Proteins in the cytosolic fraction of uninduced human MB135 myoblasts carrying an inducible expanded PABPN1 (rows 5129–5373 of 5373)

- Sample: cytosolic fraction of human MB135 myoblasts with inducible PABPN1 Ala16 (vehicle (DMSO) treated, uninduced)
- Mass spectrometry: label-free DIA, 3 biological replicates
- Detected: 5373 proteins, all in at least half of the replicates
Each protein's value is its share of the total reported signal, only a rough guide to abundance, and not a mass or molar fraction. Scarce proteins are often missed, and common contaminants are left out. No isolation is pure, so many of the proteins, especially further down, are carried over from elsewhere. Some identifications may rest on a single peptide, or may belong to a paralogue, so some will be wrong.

High affinity cationic amino acid transporter 1 (SLC7A1/SLC7A2) [P30825]: 2.9 ppm; Ribosomal protein uL30-like (RPL7L1) [Q6DKI1]: 2.9 ppm, seen in 2 of 3; Small acidic protein (SMAP) [O00193]: 2.9 ppm, seen in 2 of 3; Zinc transporter SLC39A7 (SLC39A7) [Q92504]: 2.9 ppm, seen in 2 of 3; Acyl carrier protein, mitochondrial (NDUFAB1) [O14561]: 2.9 ppm; WD repeat-containing protein 37 (WDR37) [Q9Y2I8]: 2.9 ppm; Inositol 1,4,5-trisphosphate receptor-interacting protein-like 2 (ITPRIPL2) [Q3MIP1]: 2.9 ppm; Rootletin (CROCC) [Q5TZA2]: 2.8 ppm, seen in 2 of 3; Zinc finger protein with KRAB and SCAN domains 1 (ZKSCAN1) [P17029]: 2.8 ppm; Ubiquitin-conjugating enzyme E2 E2 (UBE2E2) [Q96LR5]: 2.8 ppm, seen in 2 of 3; Coiled-coil domain-containing protein 125 (CCDC125) [Q86Z20]: 2.8 ppm, seen in 2 of 3; Actin-binding LIM protein 2 (ABLIM2) [Q6H8Q1]: 2.8 ppm; Zinc fingers and homeoboxes protein 2 (ZHX2) [Q9Y6X8]: 2.8 ppm; ATPase MORC2 (MORC2) [Q9Y6X9]: 2.8 ppm; Pentraxin-related protein PTX3 (PTX3) [P26022]: 2.8 ppm, seen in 2 of 3; BSD domain-containing protein 1 (BSDC1) [Q9NW68]: 2.8 ppm; Coiled-coil domain-containing protein 86 (CCDC86) [Q9H6F5]: 2.7 ppm; Transmembrane and coiled-coil domains protein 1 (TMCC1) [O94876]: 2.7 ppm; Mediator of RNA polymerase II transcription subunit 23 (MED23) [Q9ULK4]: 2.7 ppm; tRNA dimethylallyltransferase (TRIT1) [Q9H3H1]: 2.7 ppm.
Ubinuclein-1 (UBN1) [Q9NPG3]: 2.7 ppm, seen in 2 of 3; Phosphofurin acidic cluster sorting protein 2 (PACS2) [Q86VP3]: 2.7 ppm; AF4/FMR2 family member 4 (AFF4) [Q9UHB7]: 2.7 ppm; CBY1-interacting BAR domain-containing protein 2 (CIBAR2) [Q6ZTR7]: 2.7 ppm, seen in 2 of 3; Tyrosine-protein kinase BAZ1B (BAZ1B) [Q9UIG0]: 2.7 ppm, seen in 2 of 3; Oxysterol-binding protein-related protein 1 (OSBPL1A) [Q9BXW6]: 2.7 ppm; Zinc finger and BTB domain-containing protein 21 (ZBTB21) [Q9ULJ3]: 2.7 ppm, seen in 2 of 3; Uncharacterized protein C3orf38 (C3orf38) [Q5JPI3]: 2.7 ppm, seen in 2 of 3; TAF6-like RNA polymerase II p300/CBP-associated factor-associated factor 65 kDa subunit 6L (TAF6L) [Q9Y6J9]: 2.7 ppm, seen in 2 of 3; Magnesium transporter NIPA2 (NIPA2) [Q8N8Q9]: 2.7 ppm; Protein DENND6A (DENND6A) [Q8IWF6]: 2.7 ppm; Chondroitin sulfate synthase 1 (CHSY1) [Q86X52]: 2.7 ppm; AN1-type zinc finger protein 5 (ZFAND5) [O76080]: 2.6 ppm, seen in 2 of 3; Lysosomal cobalamin transport escort protein LMBD1 (LMBRD1) [Q9NUN5]: 2.6 ppm; Rab11 family-interacting protein 1 (RAB11FIP1) [Q6WKZ4]: 2.6 ppm; MAP kinase-activating death domain protein (MADD) [Q8WXG6]: 2.6 ppm; Ribosomal RNA-processing protein 8 (RRP8) [O43159]: 2.6 ppm; E3 ubiquitin-protein ligase TRIM9 (TRIM9) [Q9C026]: 2.6 ppm; Selenoprotein M (SELENOM) [Q8WWX9]: 2.6 ppm; Deoxynucleotidyltransferase terminal-interacting protein 1 (DNTTIP1) [Q9H147]: 2.6 ppm.
Homeobox protein SIX1 (SIX1/SIX2) [Q15475]: 2.6 ppm, seen in 2 of 3; Nucleotidyltransferase MB21D2 (MB21D2) [Q8IYB1]: 2.6 ppm; GRAM domain-containing protein 4 (GRAMD4) [Q6IC98]: 2.6 ppm; Rho GTPase-activating protein 21 (ARHGAP21) [Q5T5U3]: 2.6 ppm, seen in 2 of 3; Probable helicase with zinc finger domain (HELZ) [P42694]: 2.6 ppm; Cilia- and flagella-associated protein 298 (CFAP298) [P57076]: 2.5 ppm; Receptor-type tyrosine-protein phosphatase S (PTPRS) [Q13332]: 2.5 ppm; Kelch domain-containing protein 2 (KLHDC2) [Q9Y2U9]: 2.5 ppm; U4/U6.U5 small nuclear ribonucleoprotein 27 kDa protein (SNRNP27) [Q8WVK2]: 2.5 ppm; Probable ATP-dependent RNA helicase DDX49 (DDX49) [Q9Y6V7]: 2.5 ppm, seen in 2 of 3; Regulator of G-protein signaling 22 (RGS22) [Q8NE09]: 2.5 ppm; Protein FAM185A (FAM185A) [Q8N0U4]: 2.5 ppm; Transducin-like enhancer protein 1 (TLE1/TLE4) [Q04724]: 2.5 ppm; Large ribosomal subunit protein mL51 (MRPL51) [Q4U2R6]: 2.5 ppm; Copper-transporting ATPase 1 (ATP7A) [Q04656]: 2.5 ppm, seen in 2 of 3; Paired amphipathic helix protein Sin3a (SIN3A) [Q96ST3]: 2.5 ppm, seen in 2 of 3; Aryl hydrocarbon receptor nuclear translocator 2 (ARNT2) [Q9HBZ2]: 2.4 ppm; Adhesion G protein-coupled receptor E2 (ADGRE2) [Q9UHX3]: 2.4 ppm, seen in 2 of 3; Leucine-rich repeat-containing protein 1 (LRRC1) [Q9BTT6]: 2.4 ppm; Squalene monooxygenase (SQLE) [Q14534]: 2.4 ppm.
Serine/threonine-protein kinase Chk2 (CHEK2) [O96017]: 2.4 ppm; Serine/threonine-protein kinase LMTK2 (LMTK2) [Q8IWU2]: 2.4 ppm; Protocadherin beta-2 (PCDHB2) [Q9Y5E7]: 2.4 ppm, seen in 2 of 3; Pre-mRNA-splicing regulator WTAP (WTAP) [Q15007]: 2.4 ppm, seen in 2 of 3; Bromodomain-containing protein 2 (BRD2) [P25440]: 2.4 ppm; Transmembrane reductase CYB561D2 (CYB561D2) [O14569]: 2.4 ppm; MHC class II regulatory factor RFX1 (RFX1) [P22670]: 2.4 ppm; Protein Smaug homolog 1 (SAMD4A) [Q9UPU9]: 2.3 ppm; SH2B adapter protein 2 (SH2B2) [O14492]: 2.3 ppm, seen in 2 of 3; Zinc finger CCCH domain-containing protein 18 (ZC3H18) [Q86VM9]: 2.3 ppm; 5-azacytidine-induced protein 2 (AZI2) [Q9H6S1]: 2.3 ppm; Transcription initiation factor TFIID subunit 10 (TAF10) [Q12962]: 2.3 ppm; Transcription elongation factor, mitochondrial (TEFM) [Q96QE5]: 2.3 ppm; Solute carrier family 35 member B1 (SLC35B1) [P78383]: 2.3 ppm; F-box only protein 34 (FBXO34) [Q9NWN3]: 2.3 ppm; Ubiquitin-like protein ATG12 (ATG12) [O94817]: 2.3 ppm; Trimeric intracellular cation channel type A (TMEM38A) [Q9H6F2]: 2.3 ppm; Zinc finger protein 281 (ZNF281) [Q9Y2X9]: 2.3 ppm; Telomerase-binding protein EST1A (SMG6) [Q86US8]: 2.3 ppm; Guided entry of tail-anchored proteins factor CAMLG (CAMLG) [P49069]: 2.3 ppm.
Muskelin (MKLN1) [Q9UL63]: 2.3 ppm, seen in 2 of 3; Ubiquinone biosynthesis O-methyltransferase, mitochondrial (COQ3) [Q9NZJ6]: 2.3 ppm; S-phase kinase-associated protein 2 (SKP2) [Q13309]: 2.3 ppm; Protein GPR108 (GPR108) [Q9NPR9]: 2.3 ppm; RNA N(6)-adenosine-methyltransferase METTL16 (METTL16) [Q86W50]: 2.3 ppm, seen in 2 of 3; Disco-interacting protein 2 homolog C (DIP2C) [Q9Y2E4]: 2.3 ppm; U3 small nucleolar RNA-associated protein 15 homolog (UTP15) [Q8TED0]: 2.2 ppm, seen in 2 of 3; Keratin, type I cytoskeletal 18 (KRT18) [P05783]: 2.2 ppm, seen in 2 of 3; Solute carrier family 53 member 1 (XPR1) [Q9UBH6]: 2.2 ppm, seen in 2 of 3; FUN14 domain-containing protein 1 (FUNDC1) [Q8IVP5]: 2.2 ppm; Pleckstrin homology-like domain family A member 1 (PHLDA1) [Q8WV24]: 2.2 ppm; H(+)/Cl(-) exchange transporter 6 (CLCN6) [P51797]: 2.2 ppm; Proteasome maturation protein (POMP) [Q9Y244]: 2.2 ppm; Signal peptide peptidase-like 2B (SPPL2B) [Q8TCT7]: 2.2 ppm; Zinc finger HIT domain-containing protein 2 (ZNHIT2) [Q9UHR6]: 2.1 ppm; V-type proton ATPase 116 kDa subunit a 3 (TCIRG1) [Q13488]: 2.1 ppm, seen in 2 of 3; Sterile alpha motif domain-containing protein 1 (SAMD1) [Q6SPF0]: 2.1 ppm; STING ER exit protein (STEEP1) [Q9H5V9]: 2.1 ppm; Holliday junction recognition protein (HJURP) [Q8NCD3]: 2.1 ppm, seen in 2 of 3; DNA-directed RNA polymerase I subunit RPA43 (POLR1F) [Q3B726]: 2.1 ppm, seen in 2 of 3.
DNA-binding protein RFX5 (RFX5) [P48382]: 2.1 ppm; Cyclin-L1 (CCNL1) [Q9UK58]: 2.1 ppm, seen in 2 of 3; 6-phosphofructo-2-kinase/fructose-2,6-bisphosphatase 3 (PFKFB3) [Q16875]: 2.1 ppm, seen in 2 of 3; Gigaxonin (GAN) [Q9H2C0]: 2.1 ppm; CCR4-NOT transcription complex subunit 6 (CNOT6) [Q9ULM6]: 2.1 ppm; Ran-binding protein 10 (RANBP10) [Q6VN20]: 2.1 ppm; All-trans-retinol dehydrogenase [NAD(+)] ADH7 (ADH7) [P40394]: 2.1 ppm, seen in 2 of 3; DIS3-like exonuclease 2 (DIS3L2) [Q8IYB7]: 2 ppm; Sorting nexin-13 (SNX13) [Q9Y5W8]: 2 ppm; Protein-associating with the carboxyl-terminal domain of ezrin (SCYL3) [Q8IZE3]: 2 ppm; CUE domain-containing protein 1 (CUEDC1) [Q9NWM3]: 2 ppm; G protein-regulated inducer of neurite outgrowth 1 (GPRIN1) [Q7Z2K8]: 2 ppm; Nucleolar MIF4G domain-containing protein 1 (NOM1) [Q5C9Z4]: 1.9 ppm, seen in 2 of 3; Chromosome alignment-maintaining phosphoprotein 1 (CHAMP1) [Q96JM3]: 1.9 ppm, seen in 2 of 3; RNA binding protein fox-1 homolog 1 (RBFOX1) [Q9NWB1]: 1.9 ppm; Membrane-associated tyrosine- and threonine-specific cdc2-inhibitory kinase (PKMYT1) [Q99640]: 1.9 ppm; A-kinase anchor protein 1, mitochondrial (AKAP1) [Q92667]: 1.9 ppm; CREB-binding protein (CREBBP) [Q92793]: 1.9 ppm, seen in 2 of 3; Membrane protein FAM174A (FAM174A) [Q8TBP5]: 1.9 ppm; 5-oxoprolinase (OPLAH) [O14841]: 1.9 ppm.
Tetratricopeptide repeat protein 27 (TTC27) [Q6P3X3]: 1.9 ppm; Cartilage oligomeric matrix protein (COMP) [P49747]: 1.9 ppm, seen in 2 of 3; Interleukin-1 receptor accessory protein (IL1RAP) [Q9NPH3]: 1.9 ppm; U3 small nucleolar RNA-associated protein 6 homolog (UTP6) [Q9NYH9]: 1.9 ppm, seen in 2 of 3; Unconventional myosin-IXa (MYO9A) [B2RTY4]: 1.9 ppm; Methionine--tRNA ligase, mitochondrial (MARS2) [Q96GW9]: 1.9 ppm, seen in 2 of 3; Chromatin assembly factor 1 subunit B (CHAF1B) [Q13112]: 1.8 ppm; Transport and Golgi organization protein 6 homolog (TANGO6) [Q9C0B7]: 1.8 ppm; Protein S100-A8 (S100A8) [P05109]: 1.8 ppm, seen in 2 of 3; Serine protease FAM111A (FAM111A) [Q96PZ2]: 1.8 ppm, seen in 2 of 3; Nuclear receptor-binding protein 2 (NRBP2) [Q9NSY0]: 1.8 ppm; Aryl hydrocarbon receptor nuclear translocator (ARNT) [P27540]: 1.8 ppm, seen in 2 of 3; COX assembly mitochondrial protein homolog (CMC1) [Q7Z7K0]: 1.8 ppm; Pre-mRNA-splicing factor CWC22 homolog (CWC22) [Q9HCG8]: 1.7 ppm; Bromodomain-containing protein 8 (BRD8) [Q9H0E9]: 1.7 ppm, seen in 2 of 3; Transmembrane and coiled-coil domain-containing protein 6 (TMCO6) [Q96DC7]: 1.7 ppm; Fanconi anemia group I protein (FANCI) [Q9NVI1]: 1.7 ppm; Bifunctional 3'-5' exonuclease/ATP-dependent helicase WRN (WRN) [Q14191]: 1.7 ppm; Non-homologous end joining factor IFFO1 (IFFO1) [Q0D2I5]: 1.7 ppm, seen in 2 of 3; Chondroitin sulfate N-acetylgalactosaminyltransferase 2 (CSGALNACT2) [Q8N6G5]: 1.7 ppm, seen in 2 of 3.
Trafficking kinesin-binding protein 2 (TRAK2) [O60296]: 1.7 ppm; Testis-specific Y-encoded-like protein 4 (TSPYL4) [Q9UJ04]: 1.7 ppm; Myogenic factor 5 (MYF5) [P13349]: 1.7 ppm, seen in 2 of 3; E3 ubiquitin-protein ligase HERC2 (HERC2) [O95714]: 1.7 ppm, seen in 2 of 3; Peptide deformylase, mitochondrial (PDF) [Q9HBH1]: 1.6 ppm; Phosphopantothenoylcysteine decarboxylase (PPCDC) [Q96CD2]: 1.6 ppm; Cyclin-H (CCNH) [P51946]: 1.6 ppm, seen in 2 of 3; Armadillo-like helical domain-containing protein 3 (ARMH3) [Q5T2E6]: 1.6 ppm; Methylmalonic aciduria type A protein, mitochondrial (MMAA) [Q8IVH4]: 1.6 ppm; Activating transcription factor 7-interacting protein 1 (ATF7IP) [Q6VMQ6]: 1.6 ppm, seen in 2 of 3; Solute carrier family 25 member 44 (SLC25A44) [Q96H78]: 1.6 ppm; Iron-sulfur cluster transfer protein NUBPL (NUBPL) [Q8TB37]: 1.6 ppm, seen in 2 of 3; Tissue factor pathway inhibitor (TFPI) [P10646]: 1.5 ppm; Interleukin-6 receptor subunit beta (IL6ST) [P40189]: 1.5 ppm, seen in 2 of 3; DNA polymerase epsilon catalytic subunit A (POLE) [Q07864]: 1.5 ppm; 5'-AMP-activated protein kinase subunit gamma-2 (PRKAG2) [Q9UGJ0]: 1.5 ppm; NADP-dependent malic enzyme, mitochondrial (ME3) [Q16798]: 1.5 ppm, seen in 2 of 3; Nuclear exosome regulator NRDE2 (NRDE2) [Q9H7Z3]: 1.5 ppm, seen in 2 of 3; Origin recognition complex subunit 4 (ORC4) [O43929]: 1.5 ppm, seen in 2 of 3; Centrosome-associated protein 350 (CEP350) [Q5VT06]: 1.4 ppm, seen in 2 of 3.
Phosphatidylinositol N-acetylglucosaminyltransferase subunit A (PIGA) [P37287]: 1.4 ppm; Ena/VASP-like protein (EVL) [Q9UI08]: 1.4 ppm; Zinc finger and BTB domain-containing protein 1 (ZBTB1) [Q9Y2K1]: 1.4 ppm, seen in 2 of 3; Tyrosine-protein kinase ABL2 (ABL2) [P42684]: 1.4 ppm, seen in 2 of 3; Testis-expressed protein 2 (TEX2) [Q8IWB9]: 1.4 ppm; Cleavage and polyadenylation specificity factor subunit 4 (CPSF4) [O95639]: 1.4 ppm, seen in 2 of 3; Sorting nexin-24 (SNX24) [Q9Y343]: 1.4 ppm; UDP-N-acetylglucosamine--dolichyl-phosphate N-acetylglucosaminephosphotransferase (DPAGT1) [Q9H3H5]: 1.4 ppm; Insulin-like growth factor 2 mRNA-binding protein 1 (IGF2BP1) [Q9NZI8]: 1.4 ppm, seen in 2 of 3; SH3 domain-containing protein 19 (SH3D19) [Q5HYK7]: 1.4 ppm, seen in 2 of 3; DNA-directed RNA polymerase II subunit RPB9 (POLR2I) [P36954]: 1.4 ppm; Sarcospan (SSPN) [Q14714]: 1.4 ppm, seen in 2 of 3; Latent-transforming growth factor beta-binding protein 1 (LTBP1) [Q14766]: 1.3 ppm, seen in 2 of 3; High mobility group nucleosome-binding domain-containing protein 4 (HMGN4) [O00479]: 1.3 ppm, seen in 2 of 3; Tripartite motif-containing protein 55 (TRIM55) [Q9BYV6]: 1.3 ppm; Centrosomal protein of 78 kDa (CEP78) [Q5JTW2]: 1.3 ppm, seen in 2 of 3; Mitochondrial protein C2orf69 (C2orf69) [Q8N8R5]: 1.3 ppm, seen in 2 of 3; Ankyrin repeat and SOCS box protein 1 (ASB1) [Q9Y576]: 1.3 ppm, seen in 2 of 3; Mitotic checkpoint serine/threonine-protein kinase BUB1 beta (BUB1B) [O60566]: 1.3 ppm, seen in 2 of 3; Homeobox protein Hox-C10 (HOXC10) [Q9NYD6]: 1.3 ppm.
E3 ubiquitin-protein ligase MGRN1 (MGRN1) [O60291]: 1.3 ppm, seen in 2 of 3; Rhomboid domain-containing protein 3 (RHBDD3) [Q9Y3P4]: 1.3 ppm; Histone-lysine N-methyltransferase SETDB2 (SETDB2) [Q96T68]: 1.2 ppm; Sorting nexin-14 (SNX14) [Q9Y5W7]: 1.2 ppm, seen in 2 of 3; Nuclear factor of activated T-cells, cytoplasmic 4 (NFATC4) [Q14934]: 1.2 ppm, seen in 2 of 3; GEM-interacting protein (GMIP) [Q9P107]: 1.2 ppm; Glutathione S-transferase C-terminal domain-containing protein (GSTCD) [Q8NEC7]: 1.2 ppm; Integrator complex subunit 5 (INTS5) [Q6P9B9]: 1.2 ppm, seen in 2 of 3; Very large A-kinase anchor protein (CRYBG3) [Q68DQ2]: 1.2 ppm, seen in 2 of 3; 2-amino-3-ketobutyrate coenzyme A ligase, mitochondrial (GCAT) [O75600]: 1.2 ppm; U3 small nucleolar ribonucleoprotein protein IMP3 (IMP3) [Q9NV31]: 1.2 ppm, seen in 2 of 3; Nuclear receptor coactivator 6 (NCOA6) [Q14686]: 1.2 ppm, seen in 2 of 3; Small integral membrane protein 12 (SMIM12) [Q96EX1]: 1.2 ppm, seen in 2 of 3; Glutamyl-tRNA(Gln) amidotransferase subunit C, mitochondrial (GATC) [O43716]: 1.2 ppm; Mediator of RNA polymerase II transcription subunit 22 (MED22) [Q15528]: 1.1 ppm, seen in 2 of 3; Transcription initiation factor TFIID subunit 8 (TAF8) [Q7Z7C8]: 1.1 ppm, seen in 2 of 3; Squalene synthase (FDFT1) [P37268]: 1.1 ppm, seen in 2 of 3; Winged helix repair factor 1 (WHR1) [P49842]: 1.1 ppm; Periodic tryptophan protein 2 homolog (PWP2) [Q15269]: 1.1 ppm, seen in 2 of 3; N-alpha-acetyltransferase 40 (NAA40) [Q86UY6]: 1.1 ppm, seen in 2 of 3.
Syndecan-1 (SDC1) [P18827]: 1.1 ppm; Acyl-CoA dehydrogenase family member 11 (ACAD11) [Q709F0]: 1.1 ppm, seen in 2 of 3; Huntingtin-interacting protein 1-related protein (HIP1R) [O75146]: 1 ppm, seen in 2 of 3; von Willebrand factor A domain-containing protein 1 (VWA1) [Q6PCB0]: 1 ppm; Granule associated Rac and RHOG effector protein 1 (GARRE1) [O15063]: 1 ppm; Kinesin-like protein KIF22 (KIF22) [Q14807]: 1 ppm, seen in 2 of 3; Leukocyte receptor cluster member 1 (LENG1) [Q96BZ8]: 1 ppm, seen in 2 of 3; Calcium and integrin-binding protein 1 (CIB1) [Q99828]: 1 ppm, seen in 2 of 3; RB1-inducible coiled-coil protein 1 (RB1CC1) [Q8TDY2]: 0.99 ppm; Transmembrane protein 132A (TMEM132A) [Q24JP5]: 0.98 ppm, seen in 2 of 3; CMP-sialic acid transporter (SLC35A1) [P78382]: 0.97 ppm, seen in 2 of 3; Mannosyl-oligosaccharide 1,2-alpha-mannosidase IB (MAN1A2) [O60476]: 0.97 ppm, seen in 2 of 3; Mechanosensitive cation channel TMEM63A (TMEM63A) [O94886]: 0.96 ppm; Nucleoredoxin (NXN) [Q6DKJ4]: 0.9 ppm, seen in 2 of 3; Metallophosphoesterase 1 (MPPE1) [Q53F39]: 0.89 ppm; Actin, cytoplasmic 2 (ACTG1) [P63261]: 0.89 ppm, seen in 2 of 3; Bcl-2-related ovarian killer protein (BOK) [Q9UMX3]: 0.88 ppm, seen in 2 of 3; Cyclin-dependent kinase 8 (CDK8/CDK19) [P49336]: 0.87 ppm, seen in 2 of 3; Protein unc-45 homolog B (UNC45B) [Q8IWX7]: 0.85 ppm; Dolichyldiphosphatase 1 (DOLPP1) [Q86YN1]: 0.84 ppm, seen in 2 of 3.
Sphingosine-1-phosphate phosphatase 1 (SGPP1) [Q9BX95]: 0.81 ppm, seen in 2 of 3; Translation factor GUF1, mitochondrial (GUF1) [Q8N442]: 0.81 ppm; Hippocampus abundant transcript 1 protein (MFSD14A) [Q96MC6]: 0.77 ppm; Protein ABHD13 (ABHD13) [Q7L211]: 0.77 ppm; NAD-dependent protein deacylase sirtuin-6 (SIRT6) [Q8N6T7]: 0.77 ppm, seen in 2 of 3; Actin filament-associated protein 1-like 1 (AFAP1L1) [Q8TED9]: 0.76 ppm, seen in 2 of 3; Queuine tRNA-ribosyltransferase accessory subunit 2 (QTRT2) [Q9H974]: 0.72 ppm; Ras-related protein Rab-3D (RAB3D) [O95716]: 0.71 ppm, seen in 2 of 3; Structural maintenance of chromosomes protein 1B (SMC1B) [Q8NDV3]: 0.71 ppm, seen in 2 of 3; Tripartite motif-containing protein 26 (TRIM26) [Q12899]: 0.7 ppm, seen in 2 of 3; Urokinase plasminogen activator surface receptor (PLAUR) [Q03405]: 0.64 ppm, seen in 2 of 3; Protein NDRG2 (NDRG2) [Q9UN36]: 0.64 ppm, seen in 2 of 3; Polycomb protein EED (EED) [O75530]: 0.64 ppm, seen in 2 of 3; Proline-rich protein 3 (PRR3) [P79522]: 0.63 ppm; REST corepressor 3 (RCOR3) [Q9P2K3]: 0.62 ppm, seen in 2 of 3; PMS1 protein homolog 1 (PMS1) [P54277]: 0.58 ppm; Progestin and adipoQ receptor family member 4 (PAQR4) [Q8N4S7]: 0.51 ppm, seen in 2 of 3; Ceruloplasmin (CP) [P00450]: 0.48 ppm, seen in 2 of 3; MAU2 chromatid cohesion factor homolog (MAU2) [Q9Y6X3]: 0.46 ppm, seen in 2 of 3; Kelch repeat and BTB domain-containing protein 2 (KBTBD2) [Q8IY47]: 0.44 ppm, seen in 2 of 3.
Palmitoyltransferase ZDHHC8 (ZDHHC8) [Q9ULC8]: 0.4 ppm, seen in 2 of 3; LisH domain-containing protein ARMC9 (ARMC9) [Q7Z3E5]: 0.39 ppm, seen in 2 of 3; Proline-rich protein 11 (PRR11) [Q96HE9]: 0.37 ppm, seen in 2 of 3; G protein-activated inward rectifier potassium channel 2 (KCNJ6) [P48051]: 0.26 ppm, seen in 2 of 3; E3 ubiquitin-protein ligase TRIM13 (TRIM13) [O60858]: 0.17 ppm, seen in 2 of 3.